## Slc52a2, Solute carrier family 52, riboflavin transporter, member 2 in Mus musculus [Q9D8F3]

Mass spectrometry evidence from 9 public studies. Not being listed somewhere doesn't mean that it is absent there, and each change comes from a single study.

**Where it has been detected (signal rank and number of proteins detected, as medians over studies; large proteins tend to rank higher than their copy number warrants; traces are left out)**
kidney [#4400 of 7000 (2 studies, 4000 to 4800)]

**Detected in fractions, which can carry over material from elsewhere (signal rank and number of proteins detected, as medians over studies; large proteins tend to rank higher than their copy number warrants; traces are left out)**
T-cell blasts, exosomes [#620 of 3100 (1 study)]
T-cell blasts, T-cell immunological synaptosomes [#920 of 3300 (1 study)]

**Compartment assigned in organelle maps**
plasma membrane [E14TG2a cells]

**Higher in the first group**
CD3/CD28 activation for 24 h vs non-stimulated, empty vector, in primary CD4+ T cells from mice transduced with an empty vector: quantified only in Control 24 h (n=4)
CD3/CD28 stimulation for 48 h vs not stimulated, Foxk1 knockout, in CD8+ T cells from wild-type mice: quantified only in KO 48 h (n=4)

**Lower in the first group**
ischemia-reperfusion injury vs sham, both on control diet, in kidney of male mice: 1.6× (n=3)

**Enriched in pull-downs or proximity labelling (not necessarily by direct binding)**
LysoTag lysosome IP vs mock IP, wild-type VPS35, in anti-HA pull-downs from immortalized mouse embryonic fibroblasts: quantified only in WT lysosome IP (n=6)

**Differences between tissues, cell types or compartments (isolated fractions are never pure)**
TIS vs parental cell lysate, in Mus musculus T-cell blasts: quantified only in CD4 TIS (n=3)
exosomes vs parental cell lysate, in Mus musculus T-cell blasts: quantified only in CD4 exosomes (n=3)
TIS vs parental cell lysate, in Mus musculus T-cell blasts: quantified only in CD8 TIS (n=3)
exosomes vs parental cell lysate, in Mus musculus T-cell blasts: quantified only in CD8 exosomes (n=3)

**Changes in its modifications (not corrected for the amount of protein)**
T181 O-GalNAc glycosylation (Q9D8F3): Galnt3 knockout vs wild type, in submandibular gland of six-month-old female mice: 1.9× lower (n=2)
T181 O-GalNAc glycosylation (Q9D8F3): Galnt3 knockout vs wild type, in submandibular gland of six-month-old male mice: 6.4× lower (n=2)